## Proteome of mouse colonic epithelial cells during Citrobacter rodentium infection (1 to 421 of 6319)

Citrobacter rodentium is a mouse pathogen that attaches to colonic epithelium and uses a type III secretion system to inject effector proteins into host cells. Mice were infected with strains lacking different sets of these effectors. Eight days after infection, epithelial cells were released from the distal colon with an EDTA-based dissociation buffer and analysed. Proteins from both mouse and bacterium were searched, so bacterial proteins from the colonising pathogen can appear alongside host proteins.

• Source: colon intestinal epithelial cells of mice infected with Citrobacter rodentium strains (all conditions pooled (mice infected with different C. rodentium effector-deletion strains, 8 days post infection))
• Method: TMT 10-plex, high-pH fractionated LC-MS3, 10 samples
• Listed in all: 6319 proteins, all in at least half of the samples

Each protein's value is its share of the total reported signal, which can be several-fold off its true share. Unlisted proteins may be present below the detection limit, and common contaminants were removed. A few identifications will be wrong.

gene	protein_name	amount (%)
Krt8	Keratin, type II cytoskeletal 8	0.84
Krt19	Keratin, type I cytoskeletal 19	0.67
Plec	Plectin	0.63
Myh9	Myosin-9	0.56
Sptan1	Spectrin alpha chain, non-erythrocytic 1	0.5
Atp5f1a	ATP synthase F(1) complex subunit alpha, mitochondrial	0.46
Rrbp1	Ribosome-binding protein 1	0.46
Hspd1	60 kDa heat shock protein, mitochondrial	0.45
Muc2	Mucin-2	0.43
Hspa5	Endoplasmic reticulum chaperone BiP	0.4
Sptbn1	Spectrin beta chain, non-erythrocytic 1	0.38
P4hb	Protein disulfide-isomerase	0.34
Hspa9	Stress-70 protein, mitochondrial	0.34
Myh14	Myosin-14	0.33
Flnb	Filamin-B	0.32
Pdia3	Protein disulfide-isomerase A3	0.3
Dsp	Desmoplakin	0.29
Atp5f1b	ATP synthase F(1) complex catalytic subunit beta, mitochondrial	0.29
Lmna	Prelamin-A/C	0.28
Cltc	Clathrin heavy chain 1	0.28
Atp1a1	Sodium/potassium-transporting ATPase subunit alpha-1	0.27
Calr	Calreticulin	0.25
Hsp90b1	Endoplasmin	0.23
Ctnna1	Catenin alpha-1	0.21
H4c1	Histone H4	0.21
Immt	MICOS complex subunit Mic60	0.21
Dync1h1	Cytoplasmic dynein 1 heavy chain 1	0.2
Ogdh	2-oxoglutarate dehydrogenase complex component E1	0.2
Tpr	Nucleoprotein TPR	0.19
Cdh17	Cadherin-17	0.19
Hspa8	Heat shock cognate 71 kDa protein	0.19
Aco2	Aconitate hydratase, mitochondrial	0.19
Canx	Calnexin	0.19
Hnrnpu	Heterogeneous nuclear ribonucleoprotein U	0.18
Krt18	Keratin, type I cytoskeletal 18	0.18
Numa1	Nuclear mitotic apparatus protein 1	0.18
Ncl	Nucleolin	0.18
Uqcrc1	Cytochrome b-c1 complex subunit 1, mitochondrial	0.17
Lrpprc	Leucine-rich PPR motif-containing protein, mitochondrial	0.17
Snrnp200	U5 small nuclear ribonucleoprotein 200 kDa helicase	0.17
Lmnb1	Lamin-B1	0.17
Iqgap1	Ras GTPase-activating-like protein IQGAP1	0.17
Prpf8	Pre-mRNA-processing-splicing factor 8	0.17
Pdia4	Protein disulfide-isomerase A4	0.17
Ranbp2	E3 SUMO-protein ligase RanBP2	0.16
Vdac1	Non-selective voltage-gated ion channel VDAC1	0.16
Ddx21	Nucleolar RNA helicase 2	0.16
Actn4	Alpha-actinin-4	0.16
Vil1	Villin-1	0.16
Rpn1	Dolichyl-diphosphooligosaccharide--protein glycosyltransferase subunit 1	0.16
Mdh2	Malate dehydrogenase, mitochondrial	0.16
Hadha	Trifunctional enzyme subunit alpha, mitochondrial	0.16
Golm1	Golgi membrane protein 1	0.16
Myo1d	Unconventional myosin-Id	0.16
Krt20	Keratin, type I cytoskeletal 20	0.16
Aldh2	Aldehyde dehydrogenase, mitochondrial	0.16
Sqor	Sulfide:quinone oxidoreductase, mitochondrial	0.15
Agr2	Anterior gradient protein 2 homolog	0.15
Copa	Coatomer subunit alpha	0.15
Lima1	LIM domain and actin-binding protein 1	0.15
Krt7	Keratin, type II cytoskeletal 7	0.15
Mia3	Transport and Golgi organization protein 1 homolog	0.15
Vwa8	von Willebrand factor A domain-containing protein 8	0.14
Uqcrc2	Cytochrome b-c1 complex subunit 2, mitochondrial	0.14
Myh11	Myosin-11	0.14
Tufm	Elongation factor Tu, mitochondrial	0.14
Sdha	Succinate dehydrogenase [ubiquinone] flavoprotein subunit, mitochondrial	0.14
Itgb4	Integrin beta-4	0.14
Ckmt1	Creatine kinase U-type, mitochondrial	0.14
Myo1a	Unconventional myosin-Ia	0.14
Eef1a1	Elongation factor 1-alpha 1	0.14
Gfpt1	Glutamine--fructose-6-phosphate aminotransferase [isomerizing] 1	0.14
Clca1	Calcium-activated chloride channel regulator 1	0.14
Atp2a2	Sarcoplasmic/endoplasmic reticulum calcium ATPase 2	0.14
Maoa	Amine oxidase [flavin-containing] A	0.13
Atp2a3	Sarcoplasmic/endoplasmic reticulum calcium ATPase 3	0.13
Mki67	Proliferation marker protein Ki-67	0.13
Postn	Periostin	0.13
Suclg2	Succinate--CoA ligase [GDP-forming] subunit beta, mitochondrial	0.13
Eppk1	Epiplakin	0.13
Cox5b	Cytochrome c oxidase subunit 5B, mitochondrial	0.13
Iqgap2	Ras GTPase-activating-like protein IQGAP2	0.13
Pigr	Polymeric immunoglobulin receptor	0.12
Acat1	Acetyl-CoA acetyltransferase, mitochondrial	0.12
Itpr3	Inositol 1,4,5-trisphosphate-gated calcium channel ITPR3	0.12
Cdh1	Cadherin-1	0.12
Aldh1b1	Aldehyde dehydrogenase X, mitochondrial	0.12
Glud1	Glutamate dehydrogenase 1, mitochondrial	0.12
Letm1	Mitochondrial proton/calcium exchanger protein	0.12
Ndufs1	NADH-ubiquinone oxidoreductase 75 kDa subunit, mitochondrial	0.12
Cgn	Cingulin	0.12
Atp1b1	Sodium/potassium-transporting ATPase subunit beta-1	0.12
Ctnnd1	Catenin delta-1	0.12
Vcp	Transitional endoplasmic reticulum ATPase	0.12
Anxa2	Annexin A2	0.12
Lgals4	Galectin-4	0.11
Acadvl	Very long-chain specific acyl-CoA dehydrogenase, mitochondrial	0.11
Uggt1	UDP-glucose:glycoprotein glucosyltransferase 1	0.11
Myo6	Unconventional myosin-VI	0.11
Eef2	Elongation factor 2	0.11
Actb	Actin, cytoplasmic 1	0.11
Slc12a2	Solute carrier family 12 member 2	0.11
Atp5pd	ATP synthase peripheral stalk subunit d, mitochondrial	0.11
Pdia6	Protein disulfide-isomerase A6	0.11
Lrrc59	Leucine-rich repeat-containing protein 59	0.11
Cs	Citrate synthase, mitochondrial	0.11
Hnrnpa2b1	Heterogeneous nuclear ribonucleoproteins A2/B1	0.11
Top2b	DNA topoisomerase 2-beta	0.11
Itga6	Integrin alpha-6	0.11
H1-5	Histone H1.5	0.11
Tln1	Talin-1	0.11
Pc	Pyruvate carboxylase, mitochondrial	0.11
Fh	Fumarate hydratase, mitochondrial	0.11
Cox5a	Cytochrome c oxidase subunit 5A, mitochondrial	0.1
Hnrnpm	Heterogeneous nuclear ribonucleoprotein M	0.1
Flna	Filamin-A	0.1
Syne2	Nesprin-2	0.1
Ppib	Peptidyl-prolyl cis-trans isomerase B	0.1
Smc3	Structural maintenance of chromosomes protein 3	0.1
Ckap4	Cytoskeleton-associated protein 4	0.1
Tf	Serotransferrin	0.1
Vdac2	Non-selective voltage-gated ion channel VDAC2	0.1
Acads	Short-chain specific acyl-CoA dehydrogenase, mitochondrial	0.1
Hyou1	Hypoxia up-regulated protein 1	0.1
Dld	Dihydrolipoyl dehydrogenase, mitochondrial	0.099
Myo18a	Unconventional myosin-XVIIIa	0.099
Rpl4	Large ribosomal subunit protein uL4	0.099
Rpl7	Large ribosomal subunit protein uL30	0.098
Hdlbp	Vigilin	0.098
Trap1	Heat shock protein 75 kDa, mitochondrial	0.098
Atp5f1c	ATP synthase F(1) complex subunit gamma, mitochondrial	0.098
Hnrnpl	Heterogeneous nuclear ribonucleoprotein L	0.097
Slc25a5	ADP/ATP translocase 2	0.097
Sf3b1	Splicing factor 3B subunit 1	0.097
Fasn	Fatty acid synthase	0.096
Got2	Aspartate aminotransferase, mitochondrial	0.096
Ktn1	Kinectin	0.096
Idh3a	Isocitrate dehydrogenase [NAD] subunit alpha, mitochondrial	0.096
Gapdh	Glyceraldehyde-3-phosphate dehydrogenase	0.095
Hnrnpul2	Heterogeneous nuclear ribonucleoprotein U-like protein 2	0.094
Nucb1	Nucleobindin-1	0.093
Srsf1	Serine/arginine-rich splicing factor 1	0.093
Macf1	Microtubule-actin cross-linking factor 1, isoforms 1/2/3/4	0.093
Lmnb2	Lamin-B2	0.092
Mybbp1a	Myb-binding protein 1A	0.091
Hk1	Hexokinase-1	0.09
Top1	DNA topoisomerase 1	0.09
Myo5b	Unconventional myosin-Vb	0.09
Acin1	Apoptotic chromatin condensation inducer in the nucleus	0.09
Opa1	Dynamin-like GTPase OPA1, mitochondrial	0.089
Smc1a	Structural maintenance of chromosomes protein 1A	0.089
Mvp	Major vault protein	0.089
Muc13	Mucin-13	0.089
Hk2	Hexokinase-2	0.089
Acly	ATP-citrate synthase	0.089
Uqcrb	Cytochrome b-c1 complex subunit 7	0.087
Sfpq	Splicing factor, proline- and glutamine-rich	0.087
Slc25a3	Solute carrier family 25 member 3	0.087
Misp	Mitotic interactor and substrate of PLK1	0.087
Pdxdc1	Pyridoxal-dependent decarboxylase domain-containing protein 1	0.086
Vcl	Vinculin	0.086
Hnrnpk	Heterogeneous nuclear ribonucleoprotein K	0.086
Dsg2	Desmoglein-2	0.086
Ganab	Neutral alpha-glucosidase AB	0.086
Myl6	Myosin light polypeptide 6	0.085
Sdhb	Succinate dehydrogenase [ubiquinone] iron-sulfur subunit, mitochondrial	0.085
Pdcd6ip	Programmed cell death 6-interacting protein	0.085
Akap9	A-kinase anchor protein 9	0.085
Calm2	Calmodulin-2	0.084
Ddx5	Probable ATP-dependent RNA helicase DDX5	0.084
Rplp2	Large ribosomal subunit protein P2	0.084
Atp12a	Potassium-transporting ATPase alpha chain 2	0.084
Glg1	Golgi apparatus protein 1	0.083
Atp5pb	ATP synthase peripheral stalk subunit b, mitochondrial	0.083
Idh2	Isocitrate dehydrogenase [NADP], mitochondrial	0.083
Dhx9	ATP-dependent RNA helicase A	0.083
Hsd17b4	Peroxisomal multifunctional enzyme type 2	0.083
Acadl	Long-chain specific acyl-CoA dehydrogenase, mitochondrial	0.082
Tfrc	Transferrin receptor protein 1	0.082
Bcap31	B-cell receptor-associated protein 31	0.082
Hadhb	Trifunctional enzyme subunit beta, mitochondrial	0.082
Rpl7a	Large ribosomal subunit protein eL8	0.082
Tjp1	Tight junction protein 1	0.08
Pkm	Pyruvate kinase PKM	0.08
Etfa	Electron transfer flavoprotein subunit alpha, mitochondrial	0.08
Mtdh	Protein LYRIC	0.08
Atp5po	ATP synthase peripheral stalk subunit OSCP, mitochondrial	0.08
Hnrnpa3	Heterogeneous nuclear ribonucleoprotein A3	0.08
Alb	Albumin	0.08
Aifm1	Apoptosis-inducing factor 1, mitochondrial	0.08
Prdx3	Thioredoxin-dependent peroxide reductase, mitochondrial	0.079
Galnt7	N-acetylgalactosaminyltransferase 7	0.079
Hsp90ab1	Heat shock protein HSP 90-beta	0.079
Txndc5	Thioredoxin domain-containing protein 5	0.079
Npm1	Nucleophosmin	0.078
Gpd2	Glycerol-3-phosphate dehydrogenase, mitochondrial	0.078
Igf2r	Cation-independent mannose-6-phosphate receptor	0.078
Psap	Prosaposin	0.077
Thrap3	Thyroid hormone receptor-associated protein 3	0.077
Copb1	Coatomer subunit beta	0.077
Epcam	Epithelial cell adhesion molecule	0.077
Eftud2	116 kDa U5 small nuclear ribonucleoprotein component	0.077
Hnrnpc	Heterogeneous nuclear ribonucleoproteins C1/C2	0.077
Pof1b	Protein POF1B	0.077
Tjp2	Tight junction protein 2	0.076
Etfdh	Electron transfer flavoprotein-ubiquinone oxidoreductase, mitochondrial	0.076
Syncrip	Heterogeneous nuclear ribonucleoprotein Q	0.076
Eea1	Early endosome antigen 1	0.076
Sucla2	Succinate--CoA ligase [ADP-forming] subunit beta, mitochondrial	0.076
Ctnnb1	Catenin beta-1	0.076
Ubtf	Nucleolar transcription factor 1	0.075
Hspe1	10 kDa heat shock protein, mitochondrial	0.075
Snd1	Staphylococcal nuclease domain-containing protein 1	0.075
Ddx3x	ATP-dependent RNA helicase DDX3X	0.075
Ndufa10	NADH dehydrogenase [ubiquinone] 1 alpha subcomplex subunit 10, mitochondrial	0.075
Eno1	Alpha-enolase	0.074
Rpl6	Large ribosomal subunit protein eL6	0.074
Smarca5	SWI/SNF-related matrix-associated actin-dependent regulator of chromatin subfamily A member 5	0.074
Myo1b	Unconventional myosin-Ib	0.074
Rpl3	Large ribosomal subunit protein uL3	0.074
Copb2	Coatomer subunit beta'	0.073
Phb2	Prohibitin-2	0.073
Golga4	Golgin subfamily A member 4	0.072
Myof	Myoferlin	0.072
H2bc14	Histone H2B type 1-M	0.072
Acad9	Complex I assembly factor ACAD9, mitochondrial	0.071
Ndufs4	NADH dehydrogenase [ubiquinone] iron-sulfur protein 4, mitochondrial	0.071
Iars2	Isoleucine--tRNA ligase, mitochondrial	0.071
Pcca	Propionyl-CoA carboxylase alpha chain, mitochondrial	0.07
Rplp0	Large ribosomal subunit protein uL10	0.07
Lonp1	Lon protease homolog, mitochondrial	0.07
Echs1	Enoyl-CoA hydratase, mitochondrial	0.07
Eprs1	Bifunctional glutamate/proline--tRNA ligase	0.07
Calu	Calumenin	0.07
Atad3a	ATPase family AAA domain-containing protein 3A	0.07
Nolc1	Nucleolar and coiled-body phosphoprotein 1	0.069
Rps3a	Small ribosomal subunit protein eS1	0.069
Srrm2	Serine/arginine repetitive matrix protein 2	0.069
Dmbt1	Scavenger receptor cysteine-rich domain-containing protein DMBT1	0.069
Rps2	Small ribosomal subunit protein uS5	0.069
Jup	Junction plakoglobin	0.069
Flii	Protein flightless-1 homolog	0.069
Ivd	Isovaleryl-CoA dehydrogenase, mitochondrial	0.068
Polr2a	DNA-directed RNA polymerase II subunit RPB1	0.068
Prdx6	Peroxiredoxin-6	0.068
Por	NADPH--cytochrome P450 reductase	0.068
Baz1b	Tyrosine-protein kinase BAZ1B	0.068
Fam3d	Protein FAM3D	0.067
Anxa4	Annexin A4	0.067
Pitrm1	Presequence protease, mitochondrial	0.067
Tm9sf2	Transmembrane 9 superfamily member 2	0.067
Tcof1	Treacle protein	0.067
Dnaja2	DnaJ homolog subfamily A member 2	0.066
Trim28	Transcription intermediary factor 1-beta	0.066
Tm9sf4	Transmembrane 9 superfamily member 4	0.065
Pdhb	Pyruvate dehydrogenase E1 component subunit beta, mitochondrial	0.064
Rpn2	Dolichyl-diphosphooligosaccharide--protein glycosyltransferase subunit 2	0.064
Plxnb2	Plexin-B2	0.064
Phb1	Prohibitin 1	0.064
Lgals3	Galectin-3	0.064
Afdn	Afadin	0.064
Ddx1	ATP-dependent RNA helicase DDX1	0.064
Pabpc1	Polyadenylate-binding protein 1	0.064
Top2a	DNA topoisomerase 2-alpha	0.063
Uqcrfs1	Cytochrome b-c1 complex subunit Rieske, mitochondrial	0.063
Mmut	Methylmalonyl-CoA mutase, mitochondrial	0.063
Sf3b3	Splicing factor 3B subunit 3	0.063
Afg3l2	Mitochondrial inner membrane m-AAA protease component AFG3L2	0.063
Cox7a2	Cytochrome c oxidase subunit 7A2, mitochondrial	0.063
Cyc1	Cytochrome c1, heme protein, mitochondrial	0.063
Chchd3	MICOS complex subunit Mic19	0.062
Abcd3	ATP-binding cassette sub-family D member 3	0.062
Skt	Sickle tail protein	0.062
Nop56	Nucleolar protein 56	0.062
Fbl	rRNA 2'-O-methyltransferase fibrillarin	0.062
Rab7a	Ras-related protein Rab-7a	0.062
Sf3a1	Splicing factor 3A subunit 1	0.062
Hnrnpab	Heterogeneous nuclear ribonucleoprotein A/B	0.062
Tkt	Transketolase	0.062
FAM120A	Constitutive coactivator of PPAR-gamma-like protein 1	0.062
Myo7b	Unconventional myosin-VIIb	0.062
Eif3a	Eukaryotic translation initiation factor 3 subunit A	0.062
Cat	Catalase	0.062
Etfb	Electron transfer flavoprotein subunit beta	0.062
Plekha6	Pleckstrin homology domain-containing family A member 6	0.061
Hspa4	Heat shock 70 kDa protein 4	0.061
Mia2	Melanoma inhibitory activity protein 2	0.061
Rab2a	Ras-related protein Rab-2A	0.061
Slc25a24	Mitochondrial adenyl nucleotide antiporter SLC25A24	0.061
Acsf2	Medium-chain acyl-CoA ligase ACSF2, mitochondrial	0.061
Scp2	Sterol carrier protein 2	0.06
B4galnt2	Beta-1,4 N-acetylgalactosaminyltransferase 2	0.06
Vdac3	Non-selective voltage-gated ion channel VDAC3	0.06
Ndufb7	NADH dehydrogenase [ubiquinone] 1 beta subcomplex subunit 7	0.06
Bdh1	D-beta-hydroxybutyrate dehydrogenase, mitochondrial	0.06
Ndufv2	NADH dehydrogenase [ubiquinone] flavoprotein 2, mitochondrial	0.059
Acadm	Medium-chain specific acyl-CoA dehydrogenase, mitochondrial	0.059
Kpnb1	Importin subunit beta-1	0.059
Myo1c	Unconventional myosin-Ic	0.059
Kif5b	Kinesin-1 heavy chain	0.059
Itgb1	Integrin beta-1	0.059
Chd4	Chromodomain-helicase-DNA-binding protein 4	0.059
Pccb	Propionyl-CoA carboxylase beta chain, mitochondrial	0.059
Me2	NAD-dependent malic enzyme, mitochondrial	0.059
Tomm70	Mitochondrial import receptor subunit TOM70	0.059
Pdha1	Pyruvate dehydrogenase E1 component subunit alpha, somatic form, mitochondrial	0.059
Abcc3	ATP-binding cassette sub-family C member 3	0.059
Ak3	GTP:AMP phosphotransferase AK3, mitochondrial	0.059
Acsm3	Acyl-coenzyme A synthetase ACSM3, mitochondrial	0.059
Clybl	Citramalyl-CoA lyase, mitochondrial	0.059
Cmas	N-acylneuraminate cytidylyltransferase	0.058
Ak2	Adenylate kinase 2, mitochondrial	0.058
Rps4x	Small ribosomal subunit protein eS4	0.058
Sf3a3	Splicing factor 3A subunit 3	0.058
Dnajb11	DnaJ homolog subfamily B member 11	0.058
Man2a1	Alpha-mannosidase 2	0.058
Pdcd11	Protein RRP5 homolog	0.058
Eif4g1	Eukaryotic translation initiation factor 4 gamma 1	0.058
Aldh18a1	Delta-1-pyrroline-5-carboxylate synthase	0.057
Gfm1	Elongation factor G, mitochondrial	0.057
Prdx1	Peroxiredoxin-1	0.057
Dhx15	ATP-dependent RNA helicase DHX15	0.057
Son	Protein SON	0.057
Dlat	Dihydrolipoyllysine-residue acetyltransferase component of pyruvate dehydrogenase complex, mitochondrial	0.057
St14	Suppressor of tumorigenicity 14 protein homolog	0.057
Prrc2c	Protein PRRC2C	0.057
Ppa2	Inorganic pyrophosphatase 2, mitochondrial	0.057
Cox4i1	Cytochrome c oxidase subunit 4 isoform 1, mitochondrial	0.057
Sec31a	Protein transport protein Sec31A	0.057
Nomo1	BOS complex subunit NOMO1	0.057
Nup93	Nuclear pore complex protein Nup93	0.056
Ndufs2	NADH dehydrogenase [ubiquinone] iron-sulfur protein 2, mitochondrial	0.056
Ethe1	Persulfide dioxygenase ETHE1, mitochondrial	0.056
Selenbp1	Methanethiol oxidase	0.056
Cpt2	Carnitine O-palmitoyltransferase 2, mitochondrial	0.056
Tagln	Transgelin	0.056
Rps10	Small ribosomal subunit protein eS10	0.055
Lad1	Ladinin-1	0.055
Cpd	Carboxypeptidase D	0.055
Chdh	Choline dehydrogenase, mitochondrial	0.055
Golga5	Golgin subfamily A member 5	0.055
Sacm1l	Phosphatidylinositol-3-phosphatase SAC1	0.055
Rps19	Small ribosomal subunit protein eS19	0.055
Pmpca	Mitochondrial-processing peptidase subunit alpha	0.055
Mrpl12	Large ribosomal subunit protein bL12m	0.055
Slc25a13	Electrogenic aspartate/glutamate antiporter SLC25A13, mitochondrial	0.054
Pnn	Pinin	0.054
Rpl23a	Large ribosomal subunit protein uL23	0.054
Ppl	Periplakin	0.054
Srsf3	Serine/arginine-rich splicing factor 3	0.054
Sart1	U4/U6.U5 tri-snRNP-associated protein 1	0.054
Clca4a	Calcium-activated chloride channel regulator 4A	0.054
Pnpt1	Polyribonucleotide nucleotidyltransferase 1, mitochondrial	0.054
Prdx5	Peroxiredoxin-5, mitochondrial	0.054
Rps3	Small ribosomal subunit protein uS3	0.054
Cycs	Cytochrome c, somatic	0.054
Ccar2	Cell cycle and apoptosis regulator protein 2	0.054
Hao2	2-Hydroxyacid oxidase 2	0.054
Dnajc3	DnaJ homolog subfamily C member 3	0.053
Arcn1	Coatomer subunit delta	0.053
Acad11	Acyl-CoA dehydrogenase family member 11	0.053
Nsf	Vesicle-fusing ATPase	0.053
Hp1bp3	Heterochromatin protein 1-binding protein 3	0.053
Nup98	Nuclear pore complex protein Nup98-Nup96	0.053
Eef1g	Elongation factor 1-gamma	0.053
Macroh2a1	Core histone macro-H2A.1	0.053
Nono	Non-POU domain-containing octamer-binding protein	0.053
Atp13a1	Endoplasmic reticulum transmembrane helix translocase	0.053
Lbr	Delta(14)-sterol reductase LBR	0.053
Ehhadh	Peroxisomal bifunctional enzyme	0.053
Capzb	F-actin-capping protein subunit beta	0.053
C1qbp	Complement component 1 Q subcomponent-binding protein, mitochondrial	0.052
Stt3a	Dolichyl-diphosphooligosaccharide--protein glycosyltransferase subunit STT3A	0.052
Dsc2	Desmocollin-2	0.052
Actr3	Actin-related protein 3	0.052
Vars1	Valine--tRNA ligase	0.052
Ccar1	Cell division cycle and apoptosis regulator protein 1	0.052
Grpel1	GrpE protein homolog 1, mitochondrial	0.052
Rpl12	Large ribosomal subunit protein uL11	0.052
Ndufa4	Cytochrome c oxidase subunit NDUFA4	0.052
Txn	Thioredoxin	0.052
Cdc42	Cell division control protein 42 homolog	0.052
Uaca	Uveal autoantigen with coiled-coil domains and ankyrin repeats	0.052
RTRAF	RNA transcription, translation and transport factor protein	0.052
Rnf213	E3 ubiquitin-protein ligase RNF213	0.051
Acaa2	3-ketoacyl-CoA thiolase, mitochondrial	0.051
Acox1	Peroxisomal acyl-coenzyme A oxidase 1	0.051
H1-0	Histone H1.0	0.051
Tmod3	Tropomodulin-3	0.051
Khsrp	Far upstream element-binding protein 2	0.051
Gne	Bifunctional UDP-N-acetylglucosamine 2-epimerase/N-acetylmannosamine kinase	0.051
Bsg	Basigin	0.051
Tspan8	Tetraspanin-8	0.051
Erap1	Endoplasmic reticulum aminopeptidase 1	0.051
Cdc5l	Cell division cycle 5-like protein	0.05
Ppia	Peptidyl-prolyl cis-trans isomerase A	0.05
Cct3	T-complex protein 1 subunit gamma	0.05
Fus	RNA-binding protein FUS	0.05
Cnnm4	Metal transporter CNNM4	0.05
Gcn1	Stalled ribosome sensor GCN1	0.05
Ckap5	Cytoskeleton-associated protein 5	0.05
Mlec	Malectin	0.05
Serbp1	SERPINE1 mRNA-binding protein 1	0.05
Mecr	Enoyl-[acyl-carrier-protein] reductase, mitochondrial	0.05
Ahctf1	Protein ELYS	0.05
Rpl10a	Large ribosomal subunit protein uL1	0.05
Rps9	Small ribosomal subunit protein uS4	0.05
Ndufa9	NADH dehydrogenase [ubiquinone] 1 alpha subcomplex subunit 9, mitochondrial	0.05
Anxa1	Annexin A1	0.049
Rpl17	Large ribosomal subunit protein uL22	0.049
Tmem214	Transmembrane protein 214	0.049
Ssb	Lupus La protein homolog	0.049
Pck2	Phosphoenolpyruvate carboxykinase [GTP], mitochondrial	0.049
Atp2b1	Plasma membrane calcium-transporting ATPase 1	0.049
Mthfd1l	Monofunctional C1-tetrahydrofolate synthase, mitochondrial	0.049
Tmf1	TATA element modulatory factor	0.049
Cox6a1	Cytochrome c oxidase subunit 6A1, mitochondrial	0.049
Srrt	Serrate RNA effector molecule homolog	0.049
Hmgcs2	Hydroxymethylglutaryl-CoA synthase, mitochondrial	0.049
Tgoln1	Trans-Golgi network integral membrane protein 1	0.049
Rtcb	RNA-splicing ligase RtcB homolog	0.048

Epithelial structural proteins lead the list, including keratins 8, 19 and 18, plectin, desmoplakin, villin-1 and cadherin-17. The goblet-cell mucin Muc2 also ranks high, which fits a colonic preparation rich in mucus-secreting cells. Several very large proteins such as spectrins, dynein heavy chain and plectin rank high, and C. rodentium proteins are included because the pathogen sits on the epithelial surface.